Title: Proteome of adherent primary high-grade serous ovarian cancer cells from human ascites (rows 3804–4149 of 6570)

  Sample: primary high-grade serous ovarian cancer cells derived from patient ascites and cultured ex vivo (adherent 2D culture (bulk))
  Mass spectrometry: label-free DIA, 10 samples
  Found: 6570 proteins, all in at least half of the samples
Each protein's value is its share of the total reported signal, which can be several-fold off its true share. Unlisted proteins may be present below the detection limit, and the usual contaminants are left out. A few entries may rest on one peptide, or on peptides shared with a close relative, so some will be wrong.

NUDT4 (Diphosphoinositol polyphosphate phosphohydrolase 2): 24 ppm; MAP4K5 (Mitogen-activated protein kinase kinase kinase kinase 5): 24 ppm; DST (Dystonin): 24 ppm; NRP1 (Neuropilin-1): 24 ppm; DESI2 (Deubiquitinase DESI2): 24 ppm; POMP (Proteasome maturation protein): 24 ppm; LPGAT1 (Acyl-CoA:lysophosphatidylglycerol acyltransferase 1): 24 ppm; UPP1 (Uridine phosphorylase 1): 24 ppm; TNFRSF1A (Tumor necrosis factor receptor superfamily member 1A): 24 ppm; DTNBP1 (Dysbindin): 24 ppm; CBX4 (E3 SUMO-protein ligase CBX4): 24 ppm; ZNF878 (Zinc finger protein 878): 24 ppm; LYN (Tyrosine-protein kinase Lyn): 24 ppm; NLRX1 (NLR family member X1): 24 ppm; RBP1 (Retinol-binding protein 1): 24 ppm; DHX57 (Putative ATP-dependent RNA helicase DHX57): 24 ppm; PTP4A2 (Protein tyrosine phosphatase type IVA 2): 24 ppm; MEPCE (7SK snRNA methylphosphate capping enzyme): 24 ppm; PISD (Phosphatidylserine decarboxylase proenzyme, mitochondrial): 24 ppm; TFB2M (Dimethyladenosine transferase 2, mitochondrial): 24 ppm; GTPBP10 (GTP-binding protein 10): 24 ppm; LMF1 (Lipase maturation factor 1): 24 ppm; S100A9 (Protein S100-A9): 24 ppm, found in 8 of 10; MKRN2 (E3 ubiquitin-protein ligase makorin-2): 24 ppm; PYROXD2 (Pyridine nucleotide-disulfide oxidoreductase domain-containing protein 2): 24 ppm; APOBEC3C (DNA dC->dU-editing enzyme APOBEC-3C): 24 ppm; XPC (DNA repair protein complementing XP-C cells): 24 ppm; CRY2 (Cryptochrome-2): 24 ppm, found in 8 of 10.
ACAD8 (Isobutyryl-CoA dehydrogenase, mitochondrial): 24 ppm; NUP85 (Nuclear pore complex protein Nup85): 24 ppm; AK6 (Adenylate kinase isoenzyme 6): 24 ppm; COMMD6 (COMM domain-containing protein 6): 24 ppm; ABAT (4-aminobutyrate aminotransferase, mitochondrial): 24 ppm; PPM1F (Protein phosphatase 1F): 24 ppm; B3GAT3 (Galactosylgalactosylxylosylprotein 3-beta-glucuronosyltransferase 3): 24 ppm; ZFYVE21 (Zinc finger FYVE domain-containing protein 21): 24 ppm; UBE2E1 (Ubiquitin-conjugating enzyme E2 E1): 24 ppm; ARL6IP1 (ADP-ribosylation factor-like protein 6-interacting protein 1): 24 ppm; SORD (Sorbitol dehydrogenase): 24 ppm; AQP1 (Aquaporin-1): 24 ppm; RFC2 (Replication factor C subunit 2): 24 ppm; ZCCHC8 (Zinc finger CCHC domain-containing protein 8): 24 ppm; MTMR6 (Phosphatidylinositol-3,5-bisphosphate 3-phosphatase MTMR6): 24 ppm; COL11A2 (Collagen alpha-2(XI) chain): 24 ppm; SHOC2 (Leucine-rich repeat protein SHOC-2): 24 ppm; ARMC8 (Armadillo repeat-containing protein 8): 24 ppm; GPHN (Gephyrin): 24 ppm; ILKAP (Integrin-linked kinase-associated serine/threonine phosphatase 2C): 24 ppm; CD55 (Complement decay-accelerating factor): 24 ppm; VRK3 (Serine/threonine-protein kinase VRK3): 24 ppm; TMEM256 (Transmembrane protein 256): 24 ppm; ESF1 (ESF1 homolog): 24 ppm; HSD17B8 ((3R)-3-hydroxyacyl-CoA dehydrogenase): 24 ppm; TBCD (Tubulin-specific chaperone D): 24 ppm; COPS7A (COP9 signalosome complex subunit 7a): 24 ppm; PBK (Lymphokine-activated killer T-cell-originated protein kinase): 24 ppm, found in 7 of 10.
THOC6 (THO complex subunit 6): 24 ppm; PDCL (Phosducin-like protein): 24 ppm; MACO1 (Macoilin): 24 ppm; ADO (2-aminoethanethiol dioxygenase): 24 ppm, found in 9 of 10; RPP38 (Ribonuclease P protein subunit p38): 24 ppm; THOC7 (THO complex subunit 7): 24 ppm; PIGS (GPI-anchor transamidase component PIGS): 24 ppm; EPN3 (Epsin-3): 24 ppm; TRIM22 (E3 ubiquitin-protein ligase TRIM22): 24 ppm; EIF4EBP1 (Eukaryotic translation initiation factor 4E-binding protein 1): 24 ppm; VPS52 (Vacuolar protein sorting-associated protein 52 homolog): 24 ppm; TRUB1 (Pseudouridylate synthase TRUB1): 24 ppm; EPN2 (Epsin-2): 24 ppm; POP7 (Ribonuclease P protein subunit p20): 24 ppm; CASP3 (Caspase-3): 24 ppm; PNPLA8 (Calcium-independent phospholipase A2-gamma): 24 ppm; UBE2B (Ubiquitin-conjugating enzyme E2 B): 24 ppm; TCAF2 (TRPM8 channel-associated factor 2): 24 ppm; GTF2B (Transcription initiation factor IIB): 24 ppm; SH3BP5L (SH3 domain-binding protein 5-like): 24 ppm; NISCH (Nischarin): 24 ppm; APLP2 (Amyloid beta precursor like protein 2): 24 ppm; GPR89A/GPR89B (Golgi pH regulator A): 24 ppm; SPAST (Spastin): 24 ppm; ZC3H4 (Zinc finger CCCH domain-containing protein 4): 24 ppm; CDIPT (CDP-diacylglycerol--inositol 3-phosphatidyltransferase): 24 ppm; LOX (Protein-lysine 6-oxidase): 24 ppm; MRPL51 (Large ribosomal subunit protein mL51): 24 ppm.
NCDN (Neurochondrin): 24 ppm; MAX (Protein max): 24 ppm; SEC22A (Vesicle-trafficking protein SEC22a): 24 ppm; KCMF1 (E3 ubiquitin-protein ligase KCMF1): 23 ppm; PUS1 (Pseudouridylate synthase 1 homolog): 23 ppm; MED30 (Mediator of RNA polymerase II transcription subunit 30): 23 ppm; METTL13 (eEF1A lysine and N-terminal methyltransferase): 23 ppm; OTUD4 (OTU domain-containing protein 4): 23 ppm; RING1 (E3 ubiquitin-protein ligase RING1): 23 ppm; MXRA8 (Matrix remodeling-associated protein 8): 23 ppm; MEMO1 (Protein MEMO1): 23 ppm; ARHGEF35 (Rho guanine nucleotide exchange factor 35): 23 ppm; F3 (Tissue factor): 23 ppm; DAXX (Death domain-associated protein 6): 23 ppm, found in 9 of 10; FRG1 (Protein FRG1): 23 ppm; POLR3F (DNA-directed RNA polymerase III subunit RPC6): 23 ppm; NUDT19 (Acyl-coenzyme A diphosphatase NUDT19): 23 ppm; ITPK1 (Inositol-tetrakisphosphate 1-kinase): 23 ppm, found in 9 of 10; RSAD2 (S-adenosylmethionine-dependent nucleotide dehydratase RSAD2): 23 ppm, found in 5 of 10; JTB (Protein JTB): 23 ppm; RABL3 (Rab-like protein 3): 23 ppm; PTGR2 (Prostaglandin reductase 2): 23 ppm; TACSTD2 (Tumor-associated calcium signal transducer 2): 23 ppm, found in 8 of 10; SOWAHC (Ankyrin repeat domain-containing protein SOWAHC): 23 ppm; PAPOLA (Poly(A) polymerase alpha): 23 ppm; UPK3B (Uroplakin-3b): 23 ppm, found in 7 of 10; ENDOD1 (Endonuclease domain-containing 1 protein): 23 ppm; ITGB4 (Integrin beta-4): 23 ppm.
BCKDK (Branched-chain alpha-ketoacid dehydrogenase kinase): 23 ppm; GABARAPL2 (Gamma-aminobutyric acid receptor-associated protein-like 2): 23 ppm; PPP3CB (Serine/threonine-protein phosphatase 2B catalytic subunit beta isoform): 23 ppm; BSDC1 (BSD domain-containing protein 1): 23 ppm; CHID1 (Chitinase domain-containing protein 1): 23 ppm; CDC42SE2 (CDC42 small effector protein 2): 23 ppm; THNSL1 (Threonine synthase-like 1): 23 ppm; MAPKAPK2 (MAP kinase-activated protein kinase 2): 23 ppm; SCRN3 (Secernin-3): 23 ppm; SIAE (Sialate O-acetylesterase): 23 ppm; CAMK1D (Calcium/calmodulin-dependent protein kinase type 1D): 23 ppm; NRK (Nik-related protein kinase): 23 ppm; TBK1 (Serine/threonine-protein kinase TBK1): 23 ppm; NCKIPSD (NCK-interacting protein with SH3 domain): 23 ppm; CYP2A6 (Cytochrome P450 2A6): 23 ppm; CLUH (Clustered mitochondria protein homolog): 23 ppm; RPA2 (Replication protein A 32 kDa subunit): 23 ppm; SARS2 (Serine--tRNA ligase, mitochondrial): 23 ppm; BNIP3L (BCL2/adenovirus E1B 19 kDa protein-interacting protein 3-like): 23 ppm; TKFC (Triokinase/FMN cyclase): 23 ppm; MMGT1 (ER membrane protein complex subunit 5): 23 ppm; NUFIP2 (FMR1-interacting protein NUFIP2): 23 ppm; GCAT (2-amino-3-ketobutyrate coenzyme A ligase, mitochondrial): 23 ppm; HIKESHI (Protein Hikeshi): 23 ppm; ELP5 (Elongator complex protein 5): 23 ppm; PSMB9 (Proteasome subunit beta type-9): 23 ppm; FASTKD5 (FAST kinase domain-containing protein 5, mitochondrial): 23 ppm; TRMT61A (tRNA (adenine(58)-N(1))-methyltransferase catalytic subunit TRMT61A): 23 ppm.
SCARF2 (Scavenger receptor class F member 2): 23 ppm; ACYP1 (Acylphosphatase-1): 23 ppm, found in 9 of 10; BCKDHB (2-oxoisovalerate dehydrogenase subunit beta, mitochondrial): 23 ppm; ABT1 (Activator of basal transcription 1): 23 ppm; REPS1 (RalBP1-associated Eps domain-containing protein 1): 23 ppm; CHST14 (Carbohydrate sulfotransferase 14): 23 ppm; TRMT2A (tRNA (uracil-5-)-methyltransferase homolog A): 23 ppm; TLE5 (TLE family member 5): 23 ppm; PRKD2 (Serine/threonine-protein kinase D2): 23 ppm; CEBPD (CCAAT/enhancer-binding protein delta): 23 ppm, found in 9 of 10; SLC49A4 (Solute carrier family 49 member 4): 23 ppm, found in 7 of 10; KHDC4 (KH homology domain-containing protein 4): 23 ppm; HYCC1 (Hyccin): 23 ppm; H1-1 (Histone H1.1): 23 ppm, found in 9 of 10; MRPL38 (Large ribosomal subunit protein mL38): 23 ppm; VPS26C (Vacuolar protein sorting-associated protein 26C): 23 ppm; DCTPP1 (dCTP pyrophosphatase 1): 23 ppm; UBE2O ((E3-independent) E2 ubiquitin-conjugating enzyme): 23 ppm; ABCB6 (ATP-binding cassette sub-family B member 6): 23 ppm; URM1 (Ubiquitin-related modifier 1): 23 ppm; MLYCD (Malonyl-CoA decarboxylase, mitochondrial): 23 ppm; SYNPO2 (Synaptopodin-2): 23 ppm; ECE1 (Endothelin-converting enzyme 1): 23 ppm; TPST1 (Protein-tyrosine sulfotransferase 1): 23 ppm; CRBN (Protein cereblon): 23 ppm; SLX9 (Ribosome biogenesis protein SLX9 homolog): 23 ppm; SRBD1 (S1 RNA-binding domain-containing protein 1): 23 ppm; CASP8 (Caspase-8): 23 ppm.
UBAP2 (Ubiquitin-associated protein 2): 23 ppm; HECTD1 (E3 ubiquitin-protein ligase HECTD1): 23 ppm; SLC30A9 (Proton-coupled zinc antiporter SLC30A9, mitochondrial): 23 ppm; DIPK1A (Divergent protein kinase domain 1A): 23 ppm; TMEM135 (Transmembrane protein 135): 23 ppm; PTPRM (Receptor-type tyrosine-protein phosphatase mu): 23 ppm; CRADD (Death domain-containing protein CRADD): 23 ppm; PTEN (Phosphatidylinositol 3,4,5-trisphosphate 3-phosphatase and dual-specificity protein phosphatase PTEN): 23 ppm; CASP4 (Caspase-4): 23 ppm; PDS5B (Sister chromatid cohesion protein PDS5 homolog B): 23 ppm; ITGB3 (Integrin beta-3): 23 ppm; PRPF38A (Pre-mRNA-splicing factor 38A): 23 ppm; NOP14 (Nucleolar protein 14): 23 ppm; PGP (Glycerol-3-phosphate phosphatase): 23 ppm; RFT1 (Man(5)GlcNAc(2)-PP-dolichol translocation protein RFT1): 23 ppm; GPRC5C (G-protein coupled receptor family C group 5 member C): 23 ppm; STK10 (Serine/threonine-protein kinase 10): 23 ppm; GOSR1 (Golgi SNAP receptor complex member 1): 23 ppm; NDEL1/NDE1 (Nuclear distribution protein nudE-like 1): 23 ppm; FYCO1 (FYVE and coiled-coil domain-containing protein 1): 23 ppm; SMARCC1 (SWI/SNF complex subunit SMARCC1): 23 ppm; CROT (Peroxisomal carnitine O-octanoyltransferase): 23 ppm; ADAM17 (Disintegrin and metalloproteinase domain-containing protein 17): 23 ppm; RSRC2 (Arginine/serine-rich coiled-coil protein 2): 23 ppm; LGSN (Lengsin): 23 ppm; CYP20A1 (Cytochrome P450 20A1): 23 ppm; AKT2 (RAC-beta serine/threonine-protein kinase): 23 ppm; BYSL (Bystin): 23 ppm.
NUCKS1 (Nuclear ubiquitous casein and cyclin-dependent kinase substrate 1): 23 ppm; KHDRBS3 (KH domain-containing, RNA-binding, signal transduction-associated protein 3): 23 ppm; MTMR1 (Phosphatidylinositol-3-phosphate phosphatase MTMR1): 23 ppm; CCDC90B (Coiled-coil domain-containing protein 90B, mitochondrial): 23 ppm; TRAPPC5 (Trafficking protein particle complex subunit 5): 23 ppm; CHI3L1 (Chitinase-3-like protein 1): 23 ppm; XXYLT1 (Xyloside xylosyltransferase 1): 23 ppm; RAD50 (DNA repair protein RAD50): 23 ppm; SCO2 (Protein SCO2 homolog, mitochondrial): 23 ppm; ELP1 (Elongator complex protein 1): 23 ppm; TXNL4A (Thioredoxin-like protein 4A): 23 ppm; BAK1 (Bcl-2 homologous antagonist/killer): 23 ppm; LONP2 (Lon protease homolog 2, peroxisomal): 23 ppm; DICER1 (Endoribonuclease Dicer): 23 ppm; UTP11 (Probable U3 small nucleolar RNA-associated protein 11): 23 ppm; CADM3 (Cell adhesion molecule 3): 23 ppm; NOL11 (Nucleolar protein 11): 22 ppm; SMYD3 (Histone-lysine N-methyltransferase SMYD3): 22 ppm; GLIPR2 (Golgi-associated plant pathogenesis-related protein 1): 22 ppm; DNMBP (Dynamin-binding protein): 22 ppm; ARHGDIB (Rho GDP-dissociation inhibitor 2): 22 ppm; GAN (Gigaxonin): 22 ppm; OXA1L (Mitochondrial inner membrane protein OXA1L): 22 ppm; CFAP36 (Cilia- and flagella-associated protein 36): 22 ppm, found in 7 of 10; ADA (Adenosine deaminase): 22 ppm; MVB12A (Multivesicular body subunit 12A): 22 ppm; NUDCD3 (NudC domain-containing protein 3): 22 ppm; TRAPPC9 (Trafficking protein particle complex subunit 9): 22 ppm.
HBS1L (HBS1-like protein): 22 ppm; FGD4 (FYVE, RhoGEF and PH domain-containing protein 4): 22 ppm; CTSH (Pro-cathepsin H): 22 ppm, found in 8 of 10; UTP4 (U3 small nucleolar RNA-associated protein 4 homolog): 22 ppm; DUSP14 (Dual specificity protein phosphatase 14): 22 ppm; SEPHS2 (Selenide, water dikinase 2): 22 ppm; ATG12 (Ubiquitin-like protein ATG12): 22 ppm; ATG4B (Cysteine protease ATG4B): 22 ppm; SIRT2 (NAD-dependent protein deacetylase sirtuin-2): 22 ppm; PSMG3 (Proteasome assembly chaperone 3): 22 ppm; TARS2 (Threonine--tRNA ligase, mitochondrial): 22 ppm; MUC1 (Mucin-1): 22 ppm; FBLN2 (Fibulin-2): 22 ppm; ABRACL (Costars family protein ABRACL): 22 ppm; CDK4 (Cyclin-dependent kinase 4): 22 ppm; STAU2 (Double-stranded RNA-binding protein Staufen homolog 2): 22 ppm; TSC22D4 (TSC22 domain family protein 4): 22 ppm; SARDH (Sarcosine dehydrogenase, mitochondrial): 22 ppm, found in 9 of 10; RNF2 (E3 ubiquitin-protein ligase RING2): 22 ppm; AFG1L (AFG1-like ATPase): 22 ppm; MYO9B (Unconventional myosin-IXb): 22 ppm; DCAKD (Dephospho-CoA kinase domain-containing protein): 22 ppm; PPIL4 (Peptidyl-prolyl cis-trans isomerase-like 4): 22 ppm; POP4 (Ribonuclease P protein subunit p29): 22 ppm; UCK2 (Uridine-cytidine kinase 2): 22 ppm; XPO7 (Exportin-7): 22 ppm; GLT8D1 (Glycosyltransferase 8 domain-containing protein 1): 22 ppm; MT-ND1 (NADH-ubiquinone oxidoreductase chain 1): 22 ppm.
UNC13A (Protein unc-13 homolog A): 22 ppm; PNKP (Bifunctional polynucleotide phosphatase/kinase): 22 ppm; GDAP1 (Ganglioside-induced differentiation-associated protein 1): 22 ppm; ATP6V1G2 (V-type proton ATPase subunit G 2): 22 ppm, found in 8 of 10; CCDC51 (Mitochondrial potassium channel): 22 ppm; GAS6 (Growth arrest-specific protein 6): 22 ppm; TLR3 (Toll-like receptor 3): 22 ppm; C2orf76 (UPF0538 protein C2orf76): 22 ppm; GCC1 (GRIP and coiled-coil domain-containing protein 1): 22 ppm; FBXO7 (F-box only protein 7): 22 ppm; GRIPAP1 (GRIP1-associated protein 1): 22 ppm; KIF21A (Kinesin-like protein KIF21A): 22 ppm; EOGT (EGF domain-specific O-linked N-acetylglucosamine transferase): 22 ppm; PLCD1 (1-phosphatidylinositol 4,5-bisphosphate phosphodiesterase delta-1): 22 ppm; COG4 (Conserved oligomeric Golgi complex subunit 4): 22 ppm; ZC3H11A (Zinc finger CCCH domain-containing protein 11A): 22 ppm; TRAPPC12 (Trafficking protein particle complex subunit 12): 22 ppm; UPF2 (Regulator of nonsense transcripts 2): 22 ppm; STRIP1 (Striatin-interacting protein 1): 22 ppm; SULF2 (Extracellular sulfatase Sulf-2): 22 ppm; AAGAB (Alpha- and gamma-adaptin-binding protein p34): 22 ppm; MT-ND2 (NADH-ubiquinone oxidoreductase chain 2): 22 ppm, found in 8 of 10; IGFBP7 (Insulin-like growth factor-binding protein 7): 22 ppm; ISY1 (Pre-mRNA-splicing factor ISY1 homolog): 22 ppm; MYD88 (Myeloid differentiation primary response protein MyD88): 22 ppm; RABGGTB (Geranylgeranyl transferase type-2 subunit beta): 22 ppm; WDR46 (WD repeat-containing protein 46): 22 ppm; TRAPPC4 (Trafficking protein particle complex subunit 4): 22 ppm.
ENSA (Alpha-endosulfine): 22 ppm; GPC6 (Glypican-6): 22 ppm; RNGTT (mRNA-capping enzyme): 22 ppm; TIMM10B (Mitochondrial import inner membrane translocase subunit Tim10 B): 22 ppm; RHPN2 (Rhophilin-2): 22 ppm, found in 8 of 10; LRRFIP2 (Leucine-rich repeat flightless-interacting protein 2): 22 ppm; POLR3A (DNA-directed RNA polymerase III subunit RPC1): 22 ppm; ALG1 (Chitobiosyldiphosphodolichol beta-mannosyltransferase): 22 ppm; SNX19 (Sorting nexin-19): 22 ppm; XAB2 (Pre-mRNA-splicing factor SYF1): 22 ppm; SELENOT (Thioredoxin reductase-like selenoprotein T): 22 ppm; BTN2A1 (Butyrophilin subfamily 2 member A1): 22 ppm; TRMU (Mitochondrial tRNA-specific 2-thiouridylase 1): 22 ppm; USP16 (Ubiquitin carboxyl-terminal hydrolase 16): 22 ppm; AKAP10 (A-kinase anchor protein 10, mitochondrial): 22 ppm; ADAM15 (Disintegrin and metalloproteinase domain-containing protein 15): 22 ppm; TCOF1 (Treacle protein): 22 ppm; PKD2 (Polycystin-2): 22 ppm; COG7 (Conserved oligomeric Golgi complex subunit 7): 22 ppm; EFR3A (Protein EFR3 homolog A): 22 ppm; EIF4E2 (Eukaryotic translation initiation factor 4E type 2): 22 ppm; RPS6KB1 (Ribosomal protein S6 kinase beta-1): 22 ppm; DMAC2L (ATP synthase subunit s, mitochondrial): 22 ppm; WDR91 (WD repeat-containing protein 91): 22 ppm; LY75 (Lymphocyte antigen 75): 22 ppm; GTF2F1 (General transcription factor IIF subunit 1): 22 ppm; PLEKHO2 (Pleckstrin homology domain-containing family O member 2): 22 ppm; BICD2 (Protein bicaudal D homolog 2): 22 ppm.
TMEM63B (Mechanosensitive cation channel TMEM63B): 22 ppm; PDCL3 (Phosducin-like protein 3): 22 ppm; NOL10 (Nucleolar protein 10): 22 ppm; SNIP1 (Smad nuclear-interacting protein 1): 22 ppm; STK25 (Serine/threonine-protein kinase 25): 22 ppm; LMO7 (LIM domain only protein 7): 22 ppm; UGCG (Ceramide glucosyltransferase): 22 ppm; PSME4 (Proteasome activator complex subunit 4): 22 ppm; PGM2L1 (Glucose 1,6-bisphosphate synthase): 22 ppm; ZNF326 (DBIRD complex subunit ZNF326): 22 ppm; CNBP (CCHC-type zinc finger nucleic acid binding protein): 22 ppm; TRAPPC6B (Trafficking protein particle complex subunit 6B): 22 ppm; SCLY (Selenocysteine lyase): 22 ppm; CANT1 (Soluble calcium-activated nucleotidase 1): 21 ppm; PTGR3 (Prostaglandin reductase 3): 21 ppm; KAT7 (Histone acetyltransferase KAT7): 21 ppm; CDC42BPA (Serine/threonine-protein kinase MRCK alpha): 21 ppm; YTHDC2 (3'-5' RNA helicase YTHDC2): 21 ppm; KANSL3 (KAT8 regulatory NSL complex subunit 3): 21 ppm; WDR37 (WD repeat-containing protein 37): 21 ppm; NFIC (Nuclear factor 1 C-type): 21 ppm; PRKAB1 (5'-AMP-activated protein kinase subunit beta-1): 21 ppm; EIF1AD (Probable RNA-binding protein EIF1AD): 21 ppm; SELENOS (Selenoprotein S): 21 ppm; IMP4 (U3 small nucleolar ribonucleoprotein protein IMP4): 21 ppm; PKP1 (Plakophilin-1): 21 ppm, found in 8 of 10; APBB1 (Amyloid beta precursor protein binding family B member 1): 21 ppm; MCTP2 (Multiple C2 and transmembrane domain-containing protein 2): 21 ppm.
CDC40 (Pre-mRNA-processing factor 17): 21 ppm; POLR1F (DNA-directed RNA polymerase I subunit RPA43): 21 ppm, found in 9 of 10; PGPEP1 (Pyroglutamyl-peptidase 1): 21 ppm, found in 9 of 10; TRMT1 (tRNA (guanine(26)-N(2))-dimethyltransferase): 21 ppm; TGOLN2 (Trans-Golgi network integral membrane protein 2): 21 ppm; MAN1B1 (Endoplasmic reticulum mannosyl-oligosaccharide 1,2-alpha-mannosidase): 21 ppm; CHD8 (Chromodomain-helicase-DNA-binding protein 8): 21 ppm; MRPL2 (Large ribosomal subunit protein uL2m): 21 ppm; ITPRIP (Inositol 1,4,5-trisphosphate receptor-interacting protein): 21 ppm; IFIT2 (Interferon-induced protein with tetratricopeptide repeats 2): 21 ppm.